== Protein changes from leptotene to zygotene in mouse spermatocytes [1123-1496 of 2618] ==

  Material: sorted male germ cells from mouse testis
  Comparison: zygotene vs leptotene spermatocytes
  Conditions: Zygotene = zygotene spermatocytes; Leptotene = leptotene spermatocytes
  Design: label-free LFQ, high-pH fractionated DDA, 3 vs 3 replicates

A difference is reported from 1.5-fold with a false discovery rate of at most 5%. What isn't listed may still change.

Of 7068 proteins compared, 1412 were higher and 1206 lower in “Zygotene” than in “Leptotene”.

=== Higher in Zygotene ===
gene	fold	replicates_agreeing	q
Kiaa0319l	2.3x	3/3	2e-05
Nudt18	2.3x	3/3	0.001
Abhd17b	2.3x	3/3	0.007
Abhd10	2.3x	3/3	2e-05
Pik3c2a	2.3x	3/3	6e-06
Coq5	2.3x	3/3	7e-06
Por	2.3x	3/3	4e-06
Timm8a2	2.3x	3/3	0.003
Macrod1	2.3x	3/3	0.0005
Lias	2.3x	3/3	0.001
Fam117b	2.3x	3/3	0.006
Ccnd1	2.3x	3/3	0.005
Ap1s1	2.3x	3/3	0.001
Slc39a6	2.3x	3/3	0.03
Mrps33	2.3x	3/3	6e-05
Tmem70	2.3x	3/3	0.0007
Fuca1	2.3x	3/3	0.0001
Bcap31	2.3x	3/3	4e-06
Fastkd2	2.3x	3/3	0.0003
Tmem41b	2.3x	3/3	0.0008
Polg2	2.3x	3/3	0.02
Abcg2	2.3x	3/3	0.001
Hus1	2.3x	3/3	0.0009
Stt3a	2.3x	3/3	1e-05
Pbrm1	2.3x	3/3	1e-05
Bcl7b	2.3x	3/3	0.0002
Cetn4	2.3x	3/3	0.004
Ralgapa2	2.3x	3/3	3e-05
Rab12	2.3x	3/3	0.002
Znf771	2.3x	3/3	0.007
Gtdc1	2.3x	3/3	0.0001
Sccpdh	2.3x	3/3	9e-06
Mrpl52	2.3x	3/3	0.02
Sptlc1	2.3x	3/3	5e-05
Rps6ka6	2.3x	3/3	0.0003
Dap	2.3x	3/3	0.002
Phtf1	2.3x	3/3	0.002
Ndufb6	2.3x	3/3	0.0002
Zscan2	2.3x	3/3	0.006
Ccz1	2.3x	3/3	0.0002
Pkig	2.3x	3/3	0.001
Elavl3	2.3x	3/3	0.003
Chmp2b	2.3x	3/3	0.0006
Slc25a11	2.2x	3/3	0.0001
Slc25a13	2.2x	3/3	0.0007
Rab36	2.2x	3/3	0.04
Iqsec1	2.2x	3/3	0.001
Bpnt2	2.2x	3/3	5e-05
Banp	2.2x	3/3	0.006
Hspg2	2.2x	3/3	0.0004
Pan3	2.2x	3/3	0.003
Pofut2	2.2x	3/3	0.003
Arl6ip5	2.2x	3/3	0.002
Uxs1	2.2x	3/3	1e-05
Emc7	2.2x	3/3	1e-05
Hspa1l	2.2x	3/3	0.0004
Plbd2	2.2x	3/3	1e-05
Pip4p1	2.2x	3/3	0.0008
P4ha1	2.2x	3/3	9e-05
Nme6	2.2x	3/3	0.0007
Pigt	2.2x	3/3	1e-05
Dhx40	2.2x	3/3	1e-05
Traf2	2.2x	3/3	0.0001
Tcf20	2.2x	3/3	6e-05
Pgrmc1	2.2x	3/3	8e-06
Cenpi	2.2x	3/3	0.0002
Gk2	2.2x	3/3	0.03
Yipf5	2.2x	3/3	0.0001
Kdm6a	2.2x	3/3	0.001
Rab8a	2.2x	3/3	0.0001
Atp13a3	2.2x	3/3	0.001
Calr	2.2x	3/3	4e-06
Hsd17b12	2.2x	3/3	2e-05
Nemp1	2.2x	3/3	0.0006
Mtpap	2.2x	3/3	5e-05
Rce1	2.2x	3/3	0.006
Siva1	2.2x	3/3	0.0006
Pgs1	2.2x	3/3	6e-05
Ldah	2.2x	3/3	0.006
Q3TTL0	2.2x	3/3	0.004
Hras	2.2x	3/3	0.0004
Atp11c	2.2x	3/3	0.0001
Bola3	2.2x	3/3	0.0009
Hmg20a	2.2x	3/3	0.0009
Gpaa1	2.2x	3/3	2e-05
Mrps21	2.2x	3/3	0.0006
Top2a	2.2x	3/3	4e-06
Cenpc	2.2x	3/3	3e-05
Zcrb1	2.2x	3/3	0.0005
Naga	2.2x	3/3	0.03
Tssk4	2.2x	2/2	0.02
Qsox2	2.2x	3/3	1e-05
Eps8	2.2x	3/3	0.02
Pdia4	2.2x	3/3	4e-06
Usp3	2.2x	3/3	8e-05
Tprg1l	2.2x	3/3	0.04
Cetn2	2.2x	3/3	0.03
Abhd17a	2.2x	3/3	0.01
Rab18	2.2x	3/3	3e-05
Serac1	2.2x	3/3	0.01
Polg	2.2x	3/3	0.0007
Nipsnap2	2.2x	3/3	7e-06
Stx8	2.2x	3/3	0.007
Tasor	2.2x	3/3	2e-05
Mtmr6	2.2x	3/3	0.0001
Rmdn1	2.2x	3/3	0.0005
Bcap29	2.2x	3/3	1e-05
Crem	2.2x	3/3	0.03
Synj2bp	2.2x	3/3	3e-05
Sdf2l1	2.1x	3/3	2e-05
Rab21	2.1x	3/3	8e-05
Exd2	2.1x	3/3	5e-06
Gnptg	2.1x	3/3	0.02
Usp9x	2.1x	3/3	4e-06
Spryd4	2.1x	3/3	0.002
Aurka	2.1x	3/3	0.0003
Spag16	2.1x	3/3	0.04
Nipsnap1	2.1x	3/3	0.0002
Fchsd2	2.1x	3/3	0.008
Lpcat3	2.1x	3/3	0.0002
Hmmr	2.1x	3/3	4e-06
Hemk2	2.1x	3/3	0.002
Chmp1a	2.1x	3/3	1e-05
Sec22a	2.1x	3/3	0.0006
Q8BN57	2.1x	3/3	0.004
Atp13a1	2.1x	3/3	2e-05
Lmbrd2	2.1x	3/3	0.0002
Zng1	2.1x	3/3	0.0003
Tctn2	2.1x	3/3	0.007
Nup42	2.1x	3/3	0.002
Dhrs7b	2.1x	3/3	2e-05
Sdr39u1	2.1x	3/3	0.0007
Asb1	2.1x	3/3	0.0002
Ppox	2.1x	3/3	9e-05
Pla2g6	2.1x	3/3	0.003
Vamp3	2.1x	3/3	2e-05
Pdha2	2.1x	3/3	1e-05
Oxct2a/Oxct2b	2.1x	3/3	5e-05
Pfkm	2.1x	3/3	0.0007
Sirt7	2.1x	3/3	0.007
Pigs	2.1x	3/3	9e-06
Coq6	2.1x	3/3	4e-05
Mapk8ip3	2.1x	3/3	2e-05
Apool	2.1x	3/3	2e-05
Cep70	2.1x	3/3	0.0002
Nek9	2.1x	3/3	3e-05
Eloa	2.1x	3/3	4e-05
Cenpa	2.1x	3/3	0.005
Ecm1	2.1x	3/3	0.004
Abhd16a	2.1x	3/3	0.0002
Tmx1	2.1x	3/3	5e-06
Tars2	2.1x	3/3	2e-05
Btbd18	2.1x	3/3	0.006
Clybl	2.1x	3/3	0.0008
Smad5	2.1x	3/3	0.007
Greb1l	2.1x	3/3	0.006
Chic2	2.1x	3/3	0.01
Rab22a	2.1x	3/3	3e-05
Dnaja1	2.1x	3/3	1e-05
Pithd1	2.1x	3/3	6e-05
Kat6a	2.1x	3/3	0.007
Swsap1	2.1x	3/3	0.01
Ctdnep1	2.1x	3/3	0.002
Pigk	2.1x	3/3	0.0006
Pigw	2.1x	3/3	4e-05
Cpsf7	2.1x	3/3	1e-05
Uqcrfs1	2.1x	3/3	1e-05
Gfod2	2x	3/3	0.007
Rabac1	2x	3/3	0.0006
Cs	2x	3/3	1e-05
Gnpat	2x	3/3	2e-05
Ccdc117	2x	3/3	3e-05
Grk5	2x	3/3	0.01
Lmbrd1	2x	3/3	0.0005
Ubac2	2x	3/3	3e-05
Adpgk	2x	3/3	9e-06
Cox17	2x	3/3	0.0008
Ndufb5	2x	3/3	0.0009
Eef1akmt2	2x	3/3	5e-05
Stx6	2x	3/3	0.0002
Chd2	2x	3/3	0.0002
Prkra	2x	3/3	0.003
Chd1	2x	3/3	0.002
Hm13	2x	3/3	0.0006
Fam210a	2x	3/3	0.001
Dnajc3	2x	3/3	4e-05
Rab2a	2x	3/3	2e-05

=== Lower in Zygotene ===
symbol	fold	replicates_agreeing	q
Med11	2.2x	3/3	7e-05
Clta	2.2x	3/3	0.0001
Ehd2	2.2x	3/3	0.001
Arid1b	2.2x	3/3	0.02
Atp1a2	2.2x	3/3	0.01
Appbp2	2.2x	3/3	0.002
Cdc42bpb	2.2x	3/3	0.005
Necap2	2.2x	3/3	0.0002
Tpm2	2.2x	3/3	0.0005
Mef2d	2.2x	3/3	0.0003
Crybg3	2.2x	3/3	0.009
Cwc25	2.2x	3/3	0.03
Tdrd9	2.2x	3/3	6e-05
Dnah2	2.2x	3/3	0.007
Actr6	2.2x	3/3	0.03
Slc29a1	2.2x	3/3	0.0008
Cdyl	2.2x	3/3	6e-05
Rbm38	2.2x	3/3	0.0003
Gramd1b	2.2x	3/3	0.005
Mthfd2	2.2x	3/3	0.0002
Atg14	2.2x	3/3	0.0006
Rbck1	2.2x	3/3	0.0003
Ppp1r1b	2.2x	3/3	0.0005
Nxn	2.2x	3/3	0.0004
Ccdc178	2.2x	3/3	0.003
Dnmt1	2.2x	3/3	4e-06
Sgsm3	2.2x	3/3	0.0004
Tbc1d13	2.2x	3/3	0.002
Mapk14	2.2x	3/3	0.0007
Kifbp	2.2x	3/3	2e-05
Txndc9	2.2x	3/3	7e-05
Dapk2	2.2x	3/3	0.004
Raver2	2.2x	2/2	0.01
Gtf2i	2.2x	3/3	4e-06
Wasl	2.2x	3/3	0.0002
Asb6	2.2x	3/3	0.0008
Dpy30	2.1x	3/3	7e-05
Cpap	2.1x	3/3	0.001
Cdc42bpg	2.1x	3/3	0.0005
Setdb2	2.1x	3/3	0.0004
Fntb	2.1x	3/3	0.0001
Ywhag	2.1x	3/3	0.003
Mmachc	2.1x	3/3	0.02
H2ax	2.1x	3/3	0.0002
Hrob	2.1x	3/3	0.001
Vav2	2.1x	3/3	0.003
Chek1	2.1x	3/3	0.005
Arhgap32	2.1x	3/3	0.002
Rab6b	2.1x	3/3	0.01
Nol3	2.1x	3/3	0.0007
Pptc7	2.1x	2/2	0.02
Wasf2	2.1x	3/3	0.001
Specc1l	2.1x	3/3	0.001
Aldh1l1	2.1x	3/3	0.0008
Optn	2.1x	3/3	0.04
Adprh	2.1x	3/3	2e-05
Trim6	2.1x	3/3	0.02
Lcp1	2.1x	3/3	0.0001
Tchp	2.1x	3/3	0.004
Chmp7	2.1x	3/3	0.0004
Dhps	2.1x	3/3	0.0001
Ccdc97	2.1x	3/3	0.001
Cep126	2.1x	2/2	0.009
Lpin3	2.1x	3/3	0.0007
Dusp12	2.1x	3/3	9e-05
Wdr81	2.1x	3/3	7e-05
Sh3bp1	2.1x	3/3	0.02
Pole	2.1x	3/3	0.0004
Septin11	2.1x	3/3	0.001
Sgf29	2.1x	3/3	0.008
Crbn	2.1x	3/3	0.0003
Capn7	2.1x	3/3	0.0003
Tle1	2.1x	3/3	0.001
Ostf1	2.1x	3/3	4e-05
Eif4enif1	2.1x	3/3	0.0005
Mapre2	2.1x	3/3	0.001
Tfdp1	2.1x	3/3	0.01
Ogfod1	2.1x	3/3	0.0008
Isyna1	2.1x	3/3	1e-05
Tab3	2.1x	3/3	0.0003
Rnaseh2a	2.1x	3/3	3e-05
Marf1	2.1x	3/3	0.001
Arpc1b	2.1x	3/3	0.02
Pwp1	2.1x	3/3	0.0005
Sri	2.1x	3/3	0.006
Lhpp	2.1x	3/3	6e-05
Cnn3	2.1x	3/3	0.0008
Crppa	2.1x	3/3	0.01
Brox	2x	3/3	6e-05
Kif5a	2x	3/3	0.0002
Ncor1	2x	3/3	4e-05
Ass1	2x	3/3	0.01
Snrnp48	2x	3/3	0.004
Q5EBG8	2x	3/3	0.0009
Psmb5	2x	3/3	9e-06
Tipin	2x	3/3	0.002
Triobp	2x	3/3	0.0003
Bin1	2x	3/3	0.02
Fhod1	2x	3/3	0.0001
Camk2d	2x	3/3	0.02
Zwint	2x	3/3	0.004
Map3k20	2x	3/3	0.001
Dhx33	2x	3/3	0.003
Arpc5	2x	3/3	3e-05
Arvcf	2x	3/3	0.0004
Pus7	2x	3/3	2e-05
Heatr3	2x	3/3	0.0009
Phf23	2x	3/3	0.001
Psmb3	2x	3/3	7e-05
Abr	2x	3/3	0.02
Dpysl4	2x	3/3	0.003
Gnpda1	2x	3/3	7e-05
Pik3cb	2x	3/3	0.005
Tsen2	2x	3/3	0.003
Tbl1xr1	2x	3/3	0.008
Lrrc41	2x	3/3	0.0005
Klc1	2x	3/3	9e-05
Eif3i	2x	3/3	8e-06
Fam50a	2x	3/3	8e-05
Timeless	2x	3/3	8e-05
Ecd	2x	3/3	0.0004
Stk32c	2x	3/3	0.006
Prkab1	2x	2/2	0.02
Polr3k	2x	3/3	0.001
Prg4	2x	3/3	0.04
Tacc2	2x	3/3	0.002
Lypla2	2x	3/3	8e-05
Usp11	2x	3/3	0.007
Rftn1	2x	3/3	0.0005
Ppp3cb	2x	3/3	0.002
Cavin1	2x	3/3	0.0002
Brms1l	2x	3/3	0.0004
Boll	2x	3/3	0.007
Znf428	2x	3/3	0.0007
Ttll1	2x	3/3	0.04
Pls1	2x	3/3	0.005
Aar2	2x	3/3	0.001
Plekha7	2x	3/3	0.0003
Dnm1	2x	3/3	0.03
Brms1	2x	3/3	0.001
Hmox1	2x	3/3	0.02
Bccip	2x	3/3	0.004
Cyp17a1	2x	3/3	0.002
Ica1	2x	3/3	0.01
Soat1	2x	3/3	0.01
Sphk2	2x	3/3	0.006
Dohh	2x	3/3	1e-05
Kat14	2x	3/3	0.009
Ubr3	2x	3/3	4e-05
Trim3	1.9x	3/3	0.002
Psmb6	1.9x	3/3	0.0001
Ogt	1.9x	3/3	0.0001
Fhl3	1.9x	3/3	2e-05
Trmt11	1.9x	3/3	0.0003
Crip2	1.9x	3/3	0.0003
Rad23a	1.9x	3/3	0.008
Crebbp	1.9x	3/3	0.0003
Mrtfa	1.9x	2/2	0.04
Aacs	1.9x	3/3	0.0002
Wwc2	1.9x	3/3	8e-05
Pcna	1.9x	3/3	0.0002
Rps10	1.9x	3/3	6e-05
Flcn	1.9x	3/3	0.008
Phc1	1.9x	3/3	0.0007
Prcp	1.9x	3/3	0.006
Prkacb	1.9x	3/3	0.0004
Foxj3	1.9x	3/3	0.003
Fabp3	1.9x	3/3	0.0003
Ppp1r7	1.9x	3/3	1e-05
Ppp1r13b	1.9x	3/3	0.005
Nans	1.9x	3/3	2e-05
Otud6b	1.9x	3/3	0.002
Rtf1	1.9x	3/3	2e-05
Hsd3b1	1.9x	3/3	0.03
Prim1	1.9x	3/3	0.001
Mlf1	1.9x	3/3	0.0002
Ranbp10	1.9x	3/3	0.0005
Pea15	1.9x	3/3	0.04
Ccdc6	1.9x	3/3	0.0002
Isoc2a	1.9x	3/3	0.02
Ube2e1	1.9x	3/3	0.0004
Nom1	1.9x	3/3	0.0007
Chtf18	1.9x	3/3	4e-05
Tube1	1.9x	3/3	0.004
Yeats2	1.9x	3/3	0.02
Naa11	1.9x	3/3	0.004
Ankrd13a	1.9x	3/3	0.02